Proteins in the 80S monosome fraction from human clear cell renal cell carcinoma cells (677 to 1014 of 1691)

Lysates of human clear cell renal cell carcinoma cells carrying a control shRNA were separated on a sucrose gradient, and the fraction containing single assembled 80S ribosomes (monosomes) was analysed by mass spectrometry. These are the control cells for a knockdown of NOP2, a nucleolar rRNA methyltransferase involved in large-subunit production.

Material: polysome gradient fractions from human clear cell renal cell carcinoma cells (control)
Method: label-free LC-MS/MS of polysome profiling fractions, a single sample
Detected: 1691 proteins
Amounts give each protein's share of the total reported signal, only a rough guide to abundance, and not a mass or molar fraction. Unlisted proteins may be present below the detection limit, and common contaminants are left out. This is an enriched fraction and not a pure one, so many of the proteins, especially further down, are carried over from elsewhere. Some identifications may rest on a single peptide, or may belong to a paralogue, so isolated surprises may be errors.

symbol,protein,abundance (ppm),annotated in
HP1BP3,Heterochromatin protein 1-binding protein 3,80,nucleus and chromosome
ASCC3,Activating signal cointegrator 1 complex subunit 3,80,nucleus and cytoplasm
FTH1,Ferritin heavy chain,80,cytoplasm and lysosome
RFC2,Replication factor C subunit 2,80,nucleus
SF3B1,Splicing factor 3B subunit 1,80,nucleus
SLC25A20,Mitochondrial carnitine/acylcarnitine carrier protein,79,mitochondrion
ATAD3B,ATPase family AAA domain-containing protein 3B,78,mitochondrion
CS,"Citrate synthase, mitochondrial",78,mitochondrion
CHD4,Chromodomain-helicase-DNA-binding protein 4,78,nucleus and cytoplasm
NDUFB3,NADH dehydrogenase [ubiquinone] 1 beta subcomplex subunit 3,77,mitochondrion
SNX5,Sorting nexin-5,76,endosome and early endosome
TRMT10C,tRNA methyltransferase 10 homolog C,76,mitochondrion
CDC5L,Cell division cycle 5-like protein,76,nucleus and cytoplasm
MRPS24,Small ribosomal subunit protein uS3m,75,mitochondrion
HK1,Hexokinase-1,75,mitochondrion and cytoplasm
PPL,Periplakin,75,cell junction and desmosome
NOC2L,Nucleolar complex protein 2 homolog,74,nucleus and nucleoplasm
MRPL34,Large ribosomal subunit protein bL34m,74,mitochondrion
ZNF451,E3 SUMO-protein ligase ZNF451,73,nucleus and pml body
SUPT16H,FACT complex subunit SPT16,73,nucleus and chromosome
RPS27L,Ribosomal protein eS27-like,73,
TM4SF1,Transmembrane 4 L6 family member 1,73,membrane
RBM4,RNA-binding protein 4,73,nucleus and nucleolus
EEF1A2,Elongation factor 1-alpha 2,73,endoplasmic reticulum
AP2M1,AP-2 complex subunit mu,72,cell membrane and membrane
MAP7,Ensconsin,72,cytoplasm and perinuclear region
PKP4,Plakophilin-4,72,cell junction and desmosome
HTT,Huntingtin,72,cytoplasm and nucleus
MCM6,DNA replication licensing factor MCM6,72,nucleus and chromosome
MTOR,Serine/threonine-protein kinase mTOR,71,lysosome and endoplasmic reticulum
MRPS18C,Small ribosomal subunit protein bS18m,71,mitochondrion
POLR2E,"DNA-directed RNA polymerases I, II, and III subunit RPABC1",71,nucleus and nucleolus
COPS2,COP9 signalosome complex subunit 2,71,cytoplasm and nucleus
PTBP1,Polypyrimidine tract-binding protein 1,71,nucleus
NDUFB9,NADH dehydrogenase [ubiquinone] 1 beta subcomplex subunit 9,70,mitochondrion
NKAP,NF-kappa-B-activating protein,70,nucleus
TUBGCP2,Gamma-tubulin complex component 2,70,cytoplasm and cytoskeleton
UTP20,Small subunit processome component 20 homolog,70,nucleus and nucleolus
ATP6V1E1,V-type proton ATPase subunit E 1,69,apical cell membrane and cytoplasmic vesicle
DNAJA3,"DnaJ homolog subfamily A member 3, mitochondrial",69,mitochondrion and cytoplasm
TARBP2,RISC-loading complex subunit TARBP2,69,cytoplasm and perinuclear region
GNL2,Nucleolar GTP-binding protein 2,69,nucleus and nucleolus
CDKN2AIP,CDKN2A-interacting protein,69,nucleus and nucleoplasm
XPO7,Exportin-7,69,cytoplasm and nucleus
IFITM3,Interferon-induced transmembrane protein 3,69,cell membrane and late endosome membrane
NDUFB6,NADH dehydrogenase [ubiquinone] 1 beta subcomplex subunit 6,68,mitochondrion
AP2A1,AP-2 complex subunit alpha-1,68,cell membrane and membrane
ARPC1B,Actin-related protein 2/3 complex subunit 1B,68,cytoplasm and cytoskeleton
DHX15,ATP-dependent RNA helicase DHX15,68,nucleus and nucleolus
SLC16A1,Monocarboxylate transporter 1,68,cell membrane and basolateral cell membrane
DAD1,Dolichyl-diphosphooligosaccharide--protein glycosyltransferase subunit DAD1,68,endoplasmic reticulum
PRMT1,Protein arginine N-methyltransferase 1,68,nucleus and nucleoplasm
NDUFA13,NADH dehydrogenase [ubiquinone] 1 alpha subcomplex subunit 13,67,mitochondrion and nucleus
PRRC2C,Protein PRRC2C,67,cytoplasm and stress granule
C1QBP,"Complement component 1 Q subcomponent-binding protein, mitochondrial",66,mitochondrion and nucleus
PSMD14,26S proteasome non-ATPase regulatory subunit 14,66,
NDUFA6,NADH dehydrogenase [ubiquinone] 1 alpha subcomplex subunit 6,66,mitochondrion
UQCRQ,Cytochrome b-c1 complex subunit 8,65,mitochondrion
HACD2,Very-long-chain (3R)-3-hydroxyacyl-CoA dehydratase 2,65,endoplasmic reticulum
HAL,Histidine ammonia-lyase,65,
RNASE7,Ribonuclease 7,65,secreted
RPS6KA1,Ribosomal protein S6 kinase alpha-1,65,nucleus and cytoplasm
RANBP1,Ran-specific GTPase-activating protein,65,
SPTLC1,Serine palmitoyltransferase 1,65,endoplasmic reticulum
WDR11,WD repeat-containing protein 11,65,cytoplasm and cytoskeleton
MAGOHB,Protein mago nashi homolog 2,65,nucleus
LMAN1,Protein ERGIC-53,64,endoplasmic reticulum and Golgi
SRSF11,Serine/arginine-rich splicing factor 11,64,nucleus
ELAVL1,ELAV-like protein 1,64,cytoplasm and nucleus
RFC3,Replication factor C subunit 3,64,nucleus
CTNND1,Catenin delta-1,63,cell junction and adherens junction
DCAF1,DDB1- and CUL4-associated factor 1,63,cytoplasm and nucleus
YTHDF2,YTH domain-containing family protein 2,62,cytoplasm and cytosol
CLASP2,CLIP-associating protein 2,62,cytoplasm and cytoskeleton
IPO7,Importin-7,62,cytoplasm and nucleus
PRMT5,Protein arginine N-methyltransferase 5,62,cytoplasm and nucleus
SEC13,Protein SEC13 homolog,62,cytoplasmic vesicle and copii-coated vesicle membrane
OXA1L,Mitochondrial inner membrane protein OXA1L,62,mitochondrion
PHGDH,D-3-phosphoglycerate dehydrogenase,61,
UQCRFS1,"Cytochrome b-c1 complex subunit Rieske, mitochondrial",60,mitochondrion
PFKM,"ATP-dependent 6-phosphofructokinase, muscle type",60,cytoplasm
HSD17B12,Very-long-chain 3-oxoacyl-CoA reductase,60,endoplasmic reticulum
CEP78,Centrosomal protein of 78 kDa,59,cytoplasm and cytoskeleton
EMD,Emerin,59,nucleus
NAMPT,Nicotinamide phosphoribosyltransferase,58,nucleus and cytoplasm
SRRM1,Serine/arginine repetitive matrix protein 1,58,nucleus
VAPB,Vesicle-associated membrane protein-associated protein B/C,58,endoplasmic reticulum
SEC61B,Protein transport protein Sec61 subunit beta,58,endoplasmic reticulum
PSMD4,26S proteasome non-ATPase regulatory subunit 4,58,
GART,Trifunctional purine biosynthetic protein adenosine-3,58,
MKI67,Proliferation marker protein Ki-67,57,chromosome and nucleus
ZC3HAV1,Zinc finger CCCH-type antiviral protein 1,57,cytoplasm and nucleus
ANXA7,Annexin A7,57,
NOP56,Nucleolar protein 56,57,nucleus and nucleolus
SAFB2,Scaffold attachment factor B2,56,cytoplasm and nucleus
NDUFS5,NADH dehydrogenase [ubiquinone] iron-sulfur protein 5,56,mitochondrion
CCDC47,PAT complex subunit CCDC47,56,endoplasmic reticulum and rough endoplasmic reticulum membrane
AGO2,Protein argonaute-2,55,cytoplasm and p-body
SMARCA4,SWI/SNF-related matrix-associated actin-dependent regulator of chromatin subfamily A member 4,55,nucleus
DDX46,Probable ATP-dependent RNA helicase DDX46,55,nucleus and cajal body
ACACA,Acetyl-CoA carboxylase 1,55,cytoplasm and cytosol
RRP1B,Ribosomal RNA processing protein 1 homolog B,55,nucleus and nucleolus
DHCR24,Delta(24)-sterol reductase,55,endoplasmic reticulum and Golgi
ECHS1,"Enoyl-CoA hydratase, mitochondrial",55,mitochondrion
CHTOP,Chromatin target of PRMT1 protein,54,nucleus and nucleolus
PTDSS1,Phosphatidylserine synthase 1,54,endoplasmic reticulum
MRPL51,Large ribosomal subunit protein mL51,54,mitochondrion
SLC1A5,Neutral amino acid transporter B(0),54,cell membrane and melanosome
SNRPA1,U2 small nuclear ribonucleoprotein A',54,nucleus
CSNK1A1,Casein kinase I isoform alpha,54,cytoplasm and cytoskeleton
TRMT1L,tRNA (guanine(27)-N(2))-dimethyltransferase,54,nucleus and nucleolus
EIF1AX,"Eukaryotic translation initiation factor 1A, X-chromosomal",53,cytoplasm
TSSC4,U5 small nuclear ribonucleoprotein TSSC4,53,nucleus and cytoplasm
HDAC2,Histone deacetylase 2,53,nucleus and cytoplasm
MYO5A,Unconventional myosin-Va,53,
SMARCC2,SWI/SNF complex subunit SMARCC2,53,nucleus
AP3B1,AP-3 complex subunit beta-1,52,cytoplasmic vesicle and clathrin-coated vesicle membrane
NUP205,Nuclear pore complex protein Nup205,52,nucleus and nuclear pore complex
ACTR2,Actin-related protein 2,52,cytoplasm and cytoskeleton
NCAPG2,Condensin-2 complex subunit G2,51,nucleus
NPEPPS,Puromycin-sensitive aminopeptidase,51,cytoplasm and cytosol
SPTBN1,"Spectrin beta chain, non-erythrocytic 1",51,cytoplasm and cytoskeleton
HELLS,Lymphoid-specific helicase,51,nucleus
RAE1,mRNA export factor RAE1,51,cytoplasm and nucleus
PSMB2,Proteasome subunit beta type-2,51,cytoplasm and nucleus
ARGLU1,Arginine and glutamate-rich protein 1,51,nucleus and chromosome
LAS1L,Ribosomal biogenesis protein LAS1L,51,nucleus and nucleolus
RIOK2,Serine/threonine-protein kinase RIO2,51,cytoplasm
ECT2,Protein ECT2,50,nucleus and cytoplasm
SPTAN1,"Spectrin alpha chain, non-erythrocytic 1",50,cytoplasm and cytoskeleton
MRPL41,Large ribosomal subunit protein mL41,50,mitochondrion
SMC3,Structural maintenance of chromosomes protein 3,50,nucleus and chromosome
ME1,NADP-dependent malic enzyme,50,cytoplasm
BIRC6,Dual E2 ubiquitin-conjugating enzyme/E3 ubiquitin-protein ligase BIRC6,50,Golgi and endosome
GGCT,Gamma-glutamylcyclotransferase,50,
VIPAS39,Spermatogenesis-defective protein 39 homolog,49,cytoplasm and cytoplasmic vesicle
AHCY,Adenosylhomocysteinase,49,cytoplasm and melanosome
NIT2,Omega-amidase NIT2,49,cytoplasm
SPTBN2,"Spectrin beta chain, non-erythrocytic 2",49,cytoplasm and cytoskeleton
PURA,Transcriptional activator protein Pur-alpha,49,nucleus
AUP1,Lipid droplet-regulating VLDL assembly factor AUP1,49,endoplasmic reticulum and lipid droplet
TMED10,Transmembrane emp24 domain-containing protein 10,49,endoplasmic reticulum and Golgi
MRPL33,Large ribosomal subunit protein bL33m,49,mitochondrion
PSMB8,Proteasome subunit beta type-8,49,cytoplasm and nucleus
IGF2BP3,Insulin-like growth factor 2 mRNA-binding protein 3,48,nucleus and cytoplasm
AIFM1,"Apoptosis-inducing factor 1, mitochondrial",48,mitochondrion and cytoplasm
SNRPE,Small nuclear ribonucleoprotein E,48,cytoplasm and cytosol
EFHD1,EF-hand domain-containing protein D1,48,mitochondrion
SEC22B,Vesicle-trafficking protein SEC22b,47,endoplasmic reticulum and Golgi
ABCE1,ATP-binding cassette sub-family E member 1,47,cytoplasm and mitochondrion
TSPO,Translocator protein,47,mitochondrion
DYNLL1,"Dynein light chain 1, cytoplasmic",47,cytoplasm and cytoskeleton
ASS1,Argininosuccinate synthase,46,cytoplasm and cytosol
PSMB3,Proteasome subunit beta type-3,46,cytoplasm and nucleus
PHF5A,PHD finger-like domain-containing protein 5A,46,nucleus
ME2,"NAD-dependent malic enzyme, mitochondrial",46,mitochondrion
S100A16,Protein S100-A16,46,nucleus and nucleolus
IDH1,Isocitrate dehydrogenase [NADP] cytoplasmic,46,cytoplasm and cytosol
ARL6IP5,PRA1 family protein 3,46,endoplasmic reticulum and cell membrane
NPM3,Nucleoplasmin-3,45,nucleus and nucleolus
ILVBL,2-hydroxyacyl-CoA lyase 2,45,endoplasmic reticulum
CPSF6,Cleavage and polyadenylation specificity factor subunit 6,44,nucleus and nucleoplasm
NSA2,Ribosome biogenesis protein NSA2 homolog,44,nucleus and nucleolus
UQCR10,Cytochrome b-c1 complex subunit 9,44,mitochondrion
POTEE,POTE ankyrin domain family member E,44,
P4HA1,Prolyl 4-hydroxylase subunit alpha-1,44,endoplasmic reticulum
ARPC4,Actin-related protein 2/3 complex subunit 4,44,cytoplasm and cytoskeleton
FASTKD5,"FAST kinase domain-containing protein 5, mitochondrial",44,mitochondrion
SRP72,Signal recognition particle subunit SRP72,44,cytoplasm and endoplasmic reticulum
EXOSC10,Exosome complex component 10,44,cytoplasm and nucleus
HLA-A,"HLA class I histocompatibility antigen, A alpha chain",44,cell membrane and endoplasmic reticulum
SEH1L,Nucleoporin SEH1,43,chromosome and centromere
FBXO45,F-box/SPRY domain-containing protein 1,43,secreted and postsynaptic cell membrane
MRPL35,Large ribosomal subunit protein bL35m,43,mitochondrion
PCBP2,Poly(rC)-binding protein 2,43,nucleus and cytoplasm
POP1,Ribonucleases P/MRP protein subunit POP1,43,nucleus and nucleolus
DHX29,ATP-dependent RNA helicase DHX29,43,cytoplasm
C11orf98,Uncharacterized protein C11orf98,42,
ITGA6,Integrin alpha-6,42,cell membrane
SRSF4,Serine/arginine-rich splicing factor 4,42,nucleus
ASPH,Aspartyl/asparaginyl beta-hydroxylase,42,endoplasmic reticulum and sarcoplasmic reticulum membrane
USP39,Ubiquitin carboxyl-terminal hydrolase 39,42,nucleus
NUP98,Nuclear pore complex protein Nup98-Nup96,41,nucleus and nuclear pore complex
EIF2AK2,"Interferon-induced, double-stranded RNA-activated protein kinase",41,cytoplasm and nucleus
CAPZB,F-actin-capping protein subunit beta,41,cytoplasm and cytoskeleton
EIF2A,Eukaryotic translation initiation factor 2A,41,
CPA4,Carboxypeptidase A4,41,secreted
AHSA1,Activator of 90 kDa heat shock protein ATPase homolog 1,41,cytoplasm and cytosol
MISP,Mitotic interactor and substrate of PLK1,41,cell junction and focal adhesion
SEC23IP,SEC23-interacting protein,41,cytoplasmic vesicle and copii-coated vesicle membrane
AMY2A,Pancreatic alpha-amylase,40,secreted and extracellular space
ACTR3,Actin-related protein 3,40,cytoplasm and cytoskeleton
C4A,Complement C4-A,40,secreted and synapse
NDUFA2,NADH dehydrogenase [ubiquinone] 1 alpha subcomplex subunit 2,40,mitochondrion
NDUFB4,NADH dehydrogenase [ubiquinone] 1 beta subcomplex subunit 4,40,mitochondrion
NOP58,Nucleolar protein 58,40,nucleus and nucleolus
GTF3C2,General transcription factor 3C polypeptide 2,40,nucleus
MMTAG2,Multiple myeloma tumor-associated protein 2,40,
SMARCB1,SWI/SNF-related matrix-associated actin-dependent regulator of chromatin subfamily B member 1,40,nucleus
ACIN1,Apoptotic chromatin condensation inducer in the nucleus,40,nucleus and nucleoplasm
MRPS21,Small ribosomal subunit protein bS21m,40,mitochondrion
IPO8,Importin-8,40,cytoplasm and nucleus
LRRC59,Leucine-rich repeat-containing protein 59,39,microsome membrane and endoplasmic reticulum
SUN2,SUN domain-containing protein 2,39,nucleus and endosome membrane
MBOAT7,Membrane-bound acylglycerophosphatidylinositol O-acyltransferase MBOAT7,39,endoplasmic reticulum
MRPL54,Large ribosomal subunit protein mL54,39,mitochondrion
FAM111B,Serine protease FAM111B,39,
SRP68,Signal recognition particle subunit SRP68,39,cytoplasm and nucleus
ADRM1,Proteasomal ubiquitin receptor ADRM1,38,cytoplasm and nucleus
PDHX,"Pyruvate dehydrogenase protein X component, mitochondrial",38,mitochondrion
HADHA,"Trifunctional enzyme subunit alpha, mitochondrial",38,mitochondrion
ARFGEF2,Brefeldin A-inhibited guanine nucleotide-exchange protein 2,38,cytoplasm and membrane
LLPH,Protein LLP homolog,38,nucleus and nucleolus
MT-ND5,NADH-ubiquinone oxidoreductase chain 5,38,mitochondrion
APRT,Adenine phosphoribosyltransferase,38,cytoplasm
SRPK2,SRSF protein kinase 2,38,cytoplasm and nucleus
ADH5,Alcohol dehydrogenase class-3,38,cytoplasm
DNAJC11,DnaJ homolog subfamily C member 11,37,mitochondrion
SSR4,Translocon-associated protein subunit delta,37,endoplasmic reticulum
SENP3,Sentrin-specific protease 3,37,nucleus and nucleolus
CHCHD1,Small ribosomal subunit protein mS37,37,mitochondrion and nucleus
GM2A,Ganglioside GM2 activator,37,lysosome
MT-ATP6,ATP synthase F(0) complex subunit a,36,mitochondrion
CIP2A,Protein CIP2A,36,cytoplasm and chromosome
LUZP1,Leucine zipper protein 1,36,cytoplasm and cytoskeleton
PPP1CC,Serine/threonine-protein phosphatase PP1-gamma catalytic subunit,36,cytoplasm and nucleus
NCBP2,Nuclear cap-binding protein subunit 2,36,nucleus and cytoplasm
ESYT1,Extended synaptotagmin-1,36,endoplasmic reticulum and cell membrane
PUM1,Pumilio homolog 1,36,cytoplasm and p-body
ECM1,Extracellular matrix protein 1,35,secreted and extracellular space
ANKRD28,Serine/threonine-protein phosphatase 6 regulatory ankyrin repeat subunit A,35,nucleus and nucleoplasm
ANAPC4,Anaphase-promoting complex subunit 4,35,nucleus
MAL2,Protein MAL2,35,cell membrane and apical cell membrane
C9orf85,Uncharacterized protein C9orf85,35,
PFKP,"ATP-dependent 6-phosphofructokinase, platelet type",35,cytoplasm
PDCD4,Programmed cell death protein 4,35,nucleus and cytoplasm
HIP1R,Huntingtin-interacting protein 1-related protein,35,cytoplasm and perinuclear region
BZW2,eIF5-mimic protein 1,35,cytoplasm
LACTB,"Serine beta-lactamase-like protein LACTB, mitochondrial",34,mitochondrion
SLC35E1,Solute carrier family 35 member E1,34,membrane
APOD,Apolipoprotein D,34,secreted
CCDC170,Coiled-coil domain-containing protein 170,34,Golgi
NEPRO,Nucleolus and neural progenitor protein,34,nucleus and nucleolus
HADHB,"Trifunctional enzyme subunit beta, mitochondrial",34,mitochondrion and endoplasmic reticulum
RSBN1L,Lysine-specific demethylase RSBN1L,34,nucleus
PRKAR2A,cAMP-dependent protein kinase type II-alpha regulatory subunit,34,cytoplasm and cell membrane
LTN1,E3 ubiquitin-protein ligase listerin,34,cytoplasm and cytosol
MCM5,DNA replication licensing factor MCM5,34,nucleus and chromosome
MLEC,Malectin,34,endoplasmic reticulum
CYFIP1,Cytoplasmic FMR1-interacting protein 1,34,cytoplasm and perinuclear region
TRA2B,Transformer-2 protein homolog beta,33,nucleus
GEMIN8,Gem-associated protein 8,33,nucleus and gem
ATP6AP1,V-type proton ATPase subunit S1,33,endoplasmic reticulum and cytoplasmic vesicle
SURF4,Surfeit locus protein 4,33,endoplasmic reticulum and Golgi
DKC1,H/ACA ribonucleoprotein complex subunit DKC1,32,nucleus and nucleolus
ITGB4,Integrin beta-4,32,cell membrane and cell junction
LRBA,Lipopolysaccharide-responsive and beige-like anchor protein,32,cell membrane and endoplasmic reticulum
ECPAS,Proteasome adapter and scaffold protein ECM29,32,endoplasmic reticulum and endosome
HYOU1,Hypoxia up-regulated protein 1,32,endoplasmic reticulum
PRKAR2B,cAMP-dependent protein kinase type II-beta regulatory subunit,32,cytoplasm and cell membrane
JAGN1,Protein jagunal homolog 1,32,endoplasmic reticulum
DERL1,Derlin-1,32,endoplasmic reticulum
SLC39A7,Zinc transporter SLC39A7,32,endoplasmic reticulum and Golgi
ANAPC10,Anaphase-promoting complex subunit 10,32,
SGTA,Small glutamine-rich tetratricopeptide repeat-containing protein alpha,32,cytoplasm and nucleus
ANXA4,Annexin A4,32,zymogen granule membrane
MTA2,Metastasis-associated protein MTA2,32,nucleus
DHX57,Putative ATP-dependent RNA helicase DHX57,32,
ZMYND8,MYND-type zinc finger-containing chromatin reader ZMYND8,32,nucleus and chromosome
DMKN,Dermokine,31,secreted
SLC25A4,ADP/ATP translocase 1,31,mitochondrion and membrane
IDH3B,"Isocitrate dehydrogenase [NAD] subunit beta, mitochondrial",31,mitochondrion
WDR26,WD repeat-containing protein 26,31,cytoplasm and nucleus
FAM98A,Protein FAM98A,31,
PTPN1,Tyrosine-protein phosphatase non-receptor type 1,31,endoplasmic reticulum
TARDBP,TAR DNA-binding protein 43,31,nucleus and cytoplasm
EPHX1,Epoxide hydrolase 1,30,microsome membrane and endoplasmic reticulum
HIP1,Huntingtin-interacting protein 1,30,cytoplasm and nucleus
MED23,Mediator of RNA polymerase II transcription subunit 23,30,nucleus
EHD1,EH domain-containing protein 1,30,recycling endosome membrane and early endosome membrane
ATP6V0A1,V-type proton ATPase 116 kDa subunit a 1,30,cytoplasmic vesicle and clathrin-coated vesicle membrane
MIOS,GATOR2 complex protein MIOS,30,lysosome
NUP133,Nuclear pore complex protein Nup133,30,nucleus and nuclear pore complex
SMARCA5,SWI/SNF-related matrix-associated actin-dependent regulator of chromatin subfamily A member 5,30,nucleus and chromosome
AK3,"GTP:AMP phosphotransferase AK3, mitochondrial",30,mitochondrion
CALM3,Calmodulin-3,30,cytoplasm and cytoskeleton
TELO2,Telomere length regulation protein TEL2 homolog,30,cytoplasm and membrane
FLII,Protein flightless-1 homolog,30,nucleus and cytoplasm
TMPO,"Lamina-associated polypeptide 2, isoforms beta/gamma",30,nucleus and cytoplasm
RPA1,Replication protein A 70 kDa DNA-binding subunit,30,nucleus and pml body
POLD1,DNA polymerase delta catalytic subunit,30,nucleus
MSTO1,Protein misato homolog 1,30,mitochondrion and cytoplasm
RPLP1,Large ribosomal subunit protein P1,30,
PPP6R1,Serine/threonine-protein phosphatase 6 regulatory subunit 1,30,cytoplasm
NDUFC2,NADH dehydrogenase [ubiquinone] 1 subunit C2,29,mitochondrion
ZBTB11,Zinc finger and BTB domain-containing protein 11,29,nucleus and nucleolus
CMYA5,Cardiomyopathy-associated protein 5,29,nucleus and sarcoplasmic reticulum
EMC1,ER membrane protein complex subunit 1,29,endoplasmic reticulum
RABL3,Rab-like protein 3,29,
ORM1,Alpha-1-acid glycoprotein 1,29,secreted
ZC3H4,Zinc finger CCCH domain-containing protein 4,29,chromosome
NSUN2,RNA cytosine C(5)-methyltransferase NSUN2,29,nucleus and nucleolus
PFN2,Profilin-2,29,cytoplasm and cytoskeleton
CCDC138,Coiled-coil domain-containing protein 138,29,
CBR1,Carbonyl reductase [NADPH] 1,29,cytoplasm
USP10,Ubiquitin carboxyl-terminal hydrolase 10,29,cytoplasm and nucleus
CDK11B,Cyclin-dependent kinase 11B,29,cytoplasm and nucleus
COX7A2L,"Cytochrome c oxidase subunit 7A2-like, mitochondrial",29,mitochondrion
CDK12,Cyclin-dependent kinase 12,29,nucleus
TARS1,"Threonine--tRNA ligase 1, cytoplasmic",29,cytoplasm
THADA,tRNA (32-2'-O)-methyltransferase regulator THADA,28,
DDX41,Probable ATP-dependent RNA helicase DDX41,28,nucleus and cytoplasm
DIMT1,Dimethyladenosine transferase,28,nucleus and nucleoplasm
PPP2CA,Serine/threonine-protein phosphatase 2A catalytic subunit alpha isoform,28,cytoplasm and nucleus
PELP1,"Proline-, glutamic acid- and leucine-rich protein 1",28,nucleus and nucleolus
CYB5R3,NADH-cytochrome b5 reductase 3,28,endoplasmic reticulum and mitochondrion
SNTB2,Beta-2-syntrophin,28,membrane and cytoplasmic vesicle
MDN1,Midasin,28,nucleus and nucleolus
NCBP1,Nuclear cap-binding protein subunit 1,28,nucleus and cytoplasm
CNOT1,CCR4-NOT transcription complex subunit 1,28,cytoplasm and p-body
MELK,Maternal embryonic leucine zipper kinase,28,cell membrane
PSME4,Proteasome activator complex subunit 4,28,cytoplasm and cytosol
GNB2,Guanine nucleotide-binding protein G(I)/G(S)/G(T) subunit beta-2,28,cytoplasm and perinuclear region
EPPK1,Epiplakin,27,cytoplasm and cytoskeleton
TRA2A,Transformer-2 protein homolog alpha,27,nucleus
POLRMT,"DNA-directed RNA polymerase, mitochondrial",27,mitochondrion
SAA4,Serum amyloid A-4 protein,27,secreted
H1-2,Histone H1.2,27,nucleus and chromosome
PPIF,"Peptidyl-prolyl cis-trans isomerase F, mitochondrial",27,mitochondrion
TUBGCP4,Gamma-tubulin complex component 4,27,cytoplasm and cytoskeleton
YWHAH,14-3-3 protein eta,27,
MED4,Mediator of RNA polymerase II transcription subunit 4,27,nucleus
SMARCE1,SWI/SNF-related matrix-associated actin-dependent regulator of chromatin subfamily E member 1,27,nucleus
ARPC2,Actin-related protein 2/3 complex subunit 2,27,cytoplasm and cytoskeleton
TUBGCP6,Gamma-tubulin complex component 6,27,cytoplasm and cytoskeleton
MYL12B,Myosin regulatory light chain 12B,26,
RAB14,Ras-related protein Rab-14,26,recycling endosome and early endosome membrane
DNAJC21,DnaJ homolog subfamily C member 21,26,cytoplasm and nucleus